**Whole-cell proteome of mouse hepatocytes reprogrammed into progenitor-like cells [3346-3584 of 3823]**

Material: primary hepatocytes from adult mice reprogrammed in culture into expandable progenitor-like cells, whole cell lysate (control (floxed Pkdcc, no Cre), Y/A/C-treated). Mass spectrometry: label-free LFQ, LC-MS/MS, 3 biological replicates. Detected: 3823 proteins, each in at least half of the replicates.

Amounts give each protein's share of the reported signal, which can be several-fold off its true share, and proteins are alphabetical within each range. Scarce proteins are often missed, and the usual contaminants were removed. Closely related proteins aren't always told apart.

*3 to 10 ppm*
- Abcb10, ATP-binding cassette sub-family B member 10, mitochondrial [Q9JI39]
- Abhd6, Monoacylglycerol lipase ABHD6 [Q8R2Y0]
- Acad11, Acyl-CoA dehydrogenase family member 11 [Q80XL6]
- Acp5, Tartrate-resistant acid phosphatase type 5 [Q05117]
- Adgre5, Adhesion G protein-coupled receptor E5 [Q9Z0M6]
- Ago1, Protein argonaute-1 [Q8CJG1]
- Agxt, Alanine--glyoxylate aminotransferase [O35423]
- Aif1l, Allograft inflammatory factor 1-like [Q9EQX4]
- Akt1s1, Proline-rich AKT1 substrate 1 [Q9D1F4]
- Akt2, RAC-beta serine/threonine-protein kinase [Q60823]
- Anapc2, Anaphase-promoting complex subunit 2 [Q8BZQ7]
- Anks3, Ankyrin repeat and SAM domain-containing protein 3 [Q9CZK6]
- Appl2, DCC-interacting protein 13-beta [Q8K3G9]
- Arfgef1, Brefeldin A-inhibited guanine nucleotide-exchange protein 1 [G3X9K3]
- Arhgef18, Rho guanine nucleotide exchange factor 18 [Q6P9R4]
- Arhgef28, Rho guanine nucleotide exchange factor 28 [P97433]
- Arhgef40, Rho guanine nucleotide exchange factor 40 [Q3UPH7]
- Armcx3, Armadillo repeat-containing X-linked protein 3 [Q8BHS6]
- Ash2l, Set1/Ash2 histone methyltransferase complex subunit ASH2 [Q91X20]
- Aspscr1, Tether containing UBX domain for GLUT4 [Q8VBT9]
- Atp2b1, Plasma membrane calcium-transporting ATPase 1 [G5E829]
- Atpaf1, ATP synthase mitochondrial F1 complex assembly factor 1 [Q811I0]
- Atxn7l3b, Ataxin-7-like protein 3B [Q3UD01]
- B3glct, Beta-1,3-glucosyltransferase [Q8BHT6]
- B4galnt1, Beta-1,4 N-acetylgalactosaminyltransferase 1 [Q09200]
- Bysl, Bystin [O54825]
- Cachd1, VWFA and cache domain-containing protein 1 [Q6PDJ1]
- Ccdc50, Coiled-coil domain-containing protein 50 [Q810U5]
- Ccnh, Cyclin-H [Q61458]
- Cd9, CD9 antigen [P40240]
- Cd99, CD99 antigen [Q8VCN6]
- Cda, Cytidine deaminase [P56389]
- Cdk18, Cyclin-dependent kinase 18 [Q04899]
- Cdkn1b, Cyclin-dependent kinase inhibitor 1B [P46414]
- Cebpb, CCAAT/enhancer-binding protein beta [P28033]
- Chd1, Chromodomain-helicase-DNA-binding protein 1 [P40201]
- Cisd3, CDGSH iron-sulfur domain-containing protein 3, mitochondrial [B1AR13]
- Clasp2, CLIP-associating protein 2 [Q8BRT1]
- Ctsf, Cathepsin F [Q9R013]
- Cwc15, Spliceosome-associated protein CWC15 homolog [Q9JHS9]
- Cwc27, Spliceosome-associated protein CWC27 homolog [Q3TKY6]
- Cyp2c40, Cytochrome P450 2C40 [P56657]
- Cyp2d22, Cytochrome P450 [Q9JKY7]
- Dapk3, Death-associated protein kinase 3 [O54784]
- Dbr1, Lariat debranching enzyme [Q923B1]
- Dcp1a, mRNA-decapping enzyme 1A [Q91YD3]
- Ddrgk1, DDRGK domain-containing protein 1 [Q80WW9]
- Derl2, Derlin-2 [Q8BNI4]
- Dhrs11, Dehydrogenase/reductase SDR family member 11 [Q3U0B3]
- Dis3l2, DIS3-like exonuclease 2 [Q8CI75]
- Dmgdh, Dimethylglycine dehydrogenase, mitochondrial [Q9DBT9]
- Dock4, Dedicator of cytokinesis protein 4 [P59764]
- Drap1, Dr1-associated corepressor [Q9D6N5]
- Ears2, Nondiscriminating glutamyl-tRNA synthetase EARS2, mitochondrial [Q9CXJ1]
- Eif2ak2, Interferon-induced, double-stranded RNA-activated protein kinase [Q03963]
- Eif2d, Eukaryotic translation initiation factor 2D [Q61211]
- Eif4e2, Eukaryotic translation initiation factor 4E type 2 [Q8BMB3]
- Elp2, Elongator complex protein 2 [Q91WG4]
- Emc10, ER membrane protein complex subunit 10 [Q3TAS6]
- Eogt, EGF domain-specific O-linked N-acetylglucosamine transferase [Q8BYW9]
- Etv6, Transcription factor ETV6 [P97360]
- Exoc7, Exocyst complex component 7 [O35250]
- Exosc3, Exosome complex component RRP40 [Q7TQK4]
- Fastkd2, FAST kinase domain-containing protein 2, mitochondrial [Q922E6]
- Fbxw9, F-box/WD repeat-containing protein 9 [F8VPX2]
- Flad1, FAD synthase [Q8R123]
- Fmo3, Flavin-containing monooxygenase 3 [P97501]
- Fntb, Protein farnesyltransferase subunit beta [Q8K2I1]
- Foxred1, FAD-dependent oxidoreductase domain-containing protein 1 [Q3TQB2]
- Fto, Alpha-ketoglutarate-dependent dioxygenase FTO [Q8BGW1]
- Gas6, Growth arrest-specific protein 6 [Q61592]
- Gatb, Glutamyl-tRNA(Gln) amidotransferase subunit B, mitochondrial [Q99JT1]
- Gbp2, Guanylate-binding protein 2 [Q9Z0E6]
- Ggact, Gamma-glutamylaminecyclotransferase [Q923B0]
- Glrx2, Glutaredoxin-2, mitochondrial [Q923X4]
- Gm4952, Glycine N-acyltransferase-like protein [Q5FW57]
- Gnptg, N-acetylglucosamine-1-phosphotransferase subunit gamma [Q6S5C2]
- Gopc, Golgi-associated PDZ and coiled-coil motif-containing protein [Q8BH60]
- Gorasp1, Golgi reassembly-stacking protein 1 [Q91X51]
- Gprc5c, G-protein coupled receptor family C group 5 member C [Q8K3J9]
- Gpx7, Glutathione peroxidase 7 [Q99LJ6]
- Gtf2e1, General transcription factor IIE subunit 1 [Q9D0D5]
- Gys1, Glycogen [starch] synthase, muscle [Q9Z1E4]
- Hat1, Histone acetyltransferase type B catalytic subunit [Q8BY71]
- Hbs1l, HBS1-like protein [Q69ZS7]
- Hdgfl3, Hepatoma-derived growth factor-related protein 3 [Q9JMG7]
- Hmbs, Porphobilinogen deaminase [P22907]
- Hscb, Iron-sulfur cluster co-chaperone protein HscB [Q8K3A0]
- Igfbp3, Insulin-like growth factor-binding protein 3 [P47878]
- Iigp1, Interferon-inducible GTPase 1 [Q9QZ85]
- Impact, Protein IMPACT [O55091]
- Irf3, Interferon regulatory factor 3 [P70671]
- Isca2, Iron-sulfur cluster assembly 2 homolog, mitochondrial [Q9DCB8]
- Itga5, Integrin alpha-5 [P11688]
- Ivns1abp, Influenza virus NS1A-binding protein homolog [Q920Q8]
- Jak1, Tyrosine-protein kinase JAK1 [P52332]
- Kdelr2/Kdelr1, ER lumen protein-retaining receptor 2 [Q9CQM2]
- Khdrbs3, KH domain-containing, RNA-binding, signal transduction-associated protein 3 [Q9R226]
- Kpna1, Importin subunit alpha-5 [Q60960]
- Larp4b, La-related protein 4B [Q6A0A2]
- Ldhd, Probable D-lactate dehydrogenase, mitochondrial [Q7TNG8]
- Leo1, RNA polymerase-associated protein LEO1 [Q5XJE5]
- Lrba, Lipopolysaccharide-responsive and beige-like anchor protein [Q9ESE1]
- Lrrc20, Leucine-rich repeat-containing protein 20 [Q8CI70]
- Ly75, Lymphocyte antigen 75 [Q60767]
- Lyn, Tyrosine-protein kinase Lyn [P25911]
- Map2k3, Dual specificity mitogen-activated protein kinase kinase 3 [O09110]
- Map3k20, Mitogen-activated protein kinase kinase kinase 20 [Q9ESL4]
- Mblac2, Acyl-coenzyme A thioesterase MBLAC2 [Q8BL86]
- Mcm3, DNA replication licensing factor MCM3 [P25206]
- Mipep, Mitochondrial intermediate peptidase [A6H611]
- Mlkl, Mixed lineage kinase domain-like protein [Q9D2Y4]
- Mphosph10, U3 small nucleolar ribonucleoprotein protein MPP10 [Q810V0]
- Mrpl30, Large ribosomal subunit protein uL30m [Q9D7N6]
- Mrpl35, Large ribosomal subunit protein bL35m [Q9CQL6]
- Mrpl57, Large ribosomal subunit protein mL63 [Q9CQF8]
- Mrps11, Small ribosomal subunit protein uS11m [Q9DCA2]
- Mrps18a, Large ribosomal subunit protein mL66 [Q99N85]
- Msh2, DNA mismatch repair protein Msh2 [P43247]
- Msh6, DNA mismatch repair protein Msh6 [P54276]
- Msmo1, Methylsterol monooxygenase 1 [Q9CRA4]
- Mtmr10, Myotubularin-related protein 10 [Q7TPM9]
- Ncbp2, Nuclear cap-binding protein subunit 2 [Q9CQ49]
- Ndufaf7, Protein arginine methyltransferase NDUFAF7, mitochondrial [Q9CWG8]
- Ndufb11, NADH dehydrogenase [ubiquinone] 1 beta subcomplex subunit 11, mitochondrial [O09111]
- Nemf, Ribosome quality control complex subunit NEMF [Q8CCP0]
- Nfix, Nuclear factor 1 X-type [P70257]
- Nol9, Polynucleotide 5'-hydroxyl-kinase NOL9 [Q3TZX8]
- Nr2c2ap, Nuclear receptor 2C2-associated protein [Q3TV70]
- Nt5dc2, 5'-nucleotidase domain containing 2 [Q91X76]
- Ntan1, Protein N-terminal asparagine amidohydrolase [Q64311]
- Ntmt1, N-terminal Xaa-Pro-Lys N-methyltransferase 1 [Q8R2U4]
- Nubp1, Cytosolic Fe-S cluster assembly factor NUBP1 [Q9R060]
- Oard1, ADP-ribose glycohydrolase OARD1 [Q8R5F3]
- Odr4, Protein odr-4 homolog [Q4PJX1]
- Otud4, OTU domain-containing protein 4 [B2RRE7]
- Otulin, Ubiquitin thioesterase otulin [Q3UCV8]
- Pam16, Mitochondrial import inner membrane translocase subunit TIM16 [Q9CQV1]
- Parl, Presenilin-associated rhomboid-like protein, mitochondrial [Q5XJY4]
- Parp12, Protein mono-ADP-ribosyltransferase PARP12 [Q8BZ20]
- Pbld1/Pbld2, Phenazine biosynthesis-like domain-containing protein 1 [Q9DCG6]
- Pcm1, Pericentriolar material 1 protein [Q9R0L6]
- Pcsk9, Proprotein convertase subtilisin/kexin type 9 [Q80W65]
- Pde6d, Retinal rod rhodopsin-sensitive cGMP 3',5'-cyclic phosphodiesterase subunit delta [O55057]
- Pdf, Peptide deformylase, mitochondrial [S4R2K0]
- Pdp2, [Pyruvate dehydrogenase [acetyl-transferring]]-phosphatase 2, mitochondrial [Q504M2]
- Pex5, Peroxisomal targeting signal 1 receptor [O09012]
- Pgs1, CDP-diacylglycerol--glycerol-3-phosphate 3-phosphatidyltransferase, mitochondrial [Q8BHF7]
- Phlda3, Pleckstrin homology-like domain family A member 3 [Q9WV95]
- Phykpl, 5-phosphohydroxy-L-lysine phospho-lyase [Q8R1K4]
- Pkd2, Polycystin-2 [O35245]
- Plcg2, 1-phosphatidylinositol 4,5-bisphosphate phosphodiesterase gamma-2 [Q8CIH5]
- Plgrkt, Plasminogen receptor (KT) [Q9D3P8]
- Plxdc2, Plexin domain-containing protein 2 [Q9DC11]
- Polb, DNA polymerase beta [Q8K409]
- Polr2g, DNA-directed RNA polymerase II subunit RPB7 [P62488]
- Ppp1r12c, Protein phosphatase 1 regulatory subunit 12C [Q3UMT1]
- Ppp2r5c, Serine/threonine-protein phosphatase 2A 56 kDa regulatory subunit gamma isoform [Q60996]
- Prepl, Prolyl endopeptidase-like [Q8C167]
- Prox1, Prospero homeobox protein 1 [P48437]
- Ptpn14, Tyrosine-protein phosphatase non-receptor type 14 [Q62130]
- Ptprj, Receptor-type tyrosine-protein phosphatase eta [Q64455]
- Pum3, Pumilio homolog 3 [Q8BKS9]
- Q8VE95, UPF0598 protein C8orf82 homolog
- Qrich1, Transcriptional regulator QRICH1 [Q3UA37]
- Rab23, Ras-related protein Rab-23 [P35288]
- Rab34, Ras-related protein Rab-34 [Q64008]
- Rabgef1, Rab5 GDP/GTP exchange factor [Q9JM13]
- Ralgapb, Ral GTPase-activating protein subunit beta [Q8BQZ4]
- Raph1, Ras association (RalGDS/AF-6) and pleckstrin homology domains 1 [F2Z3U3]
- Rbm7, RNA-binding protein 7 [Q9CQT2]
- Rbx1, E3 ubiquitin-protein ligase RBX1 [P62878]
- Rhot2, Mitochondrial Rho GTPase 2 [Q8JZN7]
- Rimoc1, RAB7A-interacting MON1-CCZ1 complex subunit 1 [Q8BR90]
- Rin1, Ras and Rab interactor 1 [Q921Q7]
- Rnf20, E3 ubiquitin-protein ligase BRE1A [Q5DTM8]
- Rpa2, Replication protein A 32 kDa subunit [Q62193]
- Rpa3, Replication protein A 14 kDa subunit [Q9CQ71]
- Rpia, Ribose-5-phosphate isomerase [P47968]
- Rsl24d1, Probable ribosome biogenesis protein RLP24 [Q99L28]
- Sfxn2, Sideroflexin-2 [Q925N2]
- Shoc2, Leucine-rich repeat protein SHOC-2 [O88520]
- Sil1, Nucleotide exchange factor SIL1 [Q9EPK6]
- Slc27a2, Long-chain fatty acid transport protein 2 [O35488]
- Slc33a1, Acetyl-coenzyme A transporter 1 [Q99J27]
- Slc38a7, Sodium-coupled neutral amino acid transporter 7 [Q8BWH0]
- Slc39a4, Zinc transporter ZIP4 [Q78IQ7]
- Slc4a1ap, Solute carrier family 4 (anion exchanger), member 1, adaptor protein [E9PX68]
- Smad4, Mothers against decapentaplegic homolog 4 [P97471]
- Smarcd2, SWI/SNF-related matrix-associated actin-dependent regulator of chromatin subfamily D member 2 [Q99JR8]
- Smndc1, Survival of motor neuron-related-splicing factor 30 [Q8BGT7]
- Smoc1, SPARC-related modular calcium-binding protein 1 [Q8BLY1]
- Sncg, Gamma-synuclein [Q9Z0F7]
- Soat2, Sterol O-acyltransferase 2 [O88908]
- Sorbs1, Sorbin and SH3 domain-containing protein 1 [Q62417]
- Sqle, Squalene monooxygenase [P52019]
- Srsf4, Serine/arginine-rich splicing factor 4 [Q8VE97]
- St3gal2, CMP-N-acetylneuraminate-beta-galactosamide-alpha-2,3-sialyltransferase 2 [Q11204]
- Stk38, Serine/threonine-protein kinase 38 [Q91VJ4]
- Stx17, Syntaxin-17 [Q9D0I4]
- Stx18, Syntaxin-18 [Q8VDS8]
- Stxbp1, Syntaxin-binding protein 1 [O08599]
- Tbc1d1, TBC1 domain family member 1 [Q60949]
- Tbc1d2b, TBC1 domain family member 2B [Q3U0J8]
- Tbk1, Serine/threonine-protein kinase TBK1 [Q9WUN2]
- Thoc7, THO complex subunit 7 homolog [Q7TMY4]
- Tk2, Thymidine kinase 2, mitochondrial [Q9R088]
- Tmed3, Transmembrane emp24 domain-containing protein 3 [Q78IS1]
- Tmem147, BOS complex subunit TMEM147 [Q9CQG6]
- Tmem165, Putative divalent cation/proton antiporter TMEM165 [P52875]
- Tmem19, Transmembrane protein 19 [Q91W52]
- Toe1, Target of EGR1 protein 1 [Q9D2E2]
- Trappc12, Trafficking protein particle complex subunit 12 [Q8K2L8]
- Trmt1, tRNA (guanine(26)-N(2))-dimethyltransferase [Q3TX08]
- Trmu, Mitochondrial tRNA-specific 2-thiouridylase 1 [Q9DAT5]
- Tsr2, Pre-rRNA-processing protein TSR2 homolog [Q8C8T8]
- Tubgcp2, Gamma-tubulin complex component 2 [Q921G8]
- Tubgcp3, Gamma-tubulin complex component 3 [P58854]
- Txndc9, Thioredoxin domain-containing protein 9 [Q9CQ79]
- Uap1, UDP-N-acetylhexosamine pyrophosphorylase [Q91YN5]
- Ube2g1, Ubiquitin-conjugating enzyme E2 G1 [P62254]
- Ube2h, Ubiquitin-conjugating enzyme E2 H [P62257]
- Ubr5, E3 ubiquitin-protein ligase UBR5 [Q80TP3]
- Ubxn4, UBX domain-containing protein 4 [Q8VCH8]
- Uqcc2, Ubiquinol-cytochrome c reductase complex assembly factor 2 [Q9CQY6]
- Uros, Uroporphyrinogen-III synthase [P51163]
- Utp15, U3 small nucleolar RNA-associated protein 15 homolog [Q8C7V3]
- Vkorc1l1, Vitamin K epoxide reductase complex subunit 1-like protein 1 [Q6TEK5]
- Vma22, Vacuolar ATPase assembly protein VMA22 [Q8VE99]
- Vps13a, Intermembrane lipid transfer protein VPS13A [Q5H8C4]
- Vps33b, Vacuolar protein sorting-associated protein 33B [P59016]
- Vps41, Vacuolar protein sorting-associated protein 41 homolog [Q5KU39]
- Washc1, WASH complex subunit 1 [Q8VDD8]
- Wdfy3, WD repeat and FYVE domain-containing protein 3 [Q6VNB8]
- Wdr37, WD repeat-containing protein 37 [Q8CBE3]
- Wdr4, tRNA (guanine-N(7)-)-methyltransferase non-catalytic subunit WDR4 [Q9EP82]
- Wdr55, WD repeat-containing protein 55 [Q9CX97]
- Yipf3, Protein YIPF3 [Q3UDR8]
- Zc3h18, Zinc finger CCCH domain-containing protein 18 [Q0P678]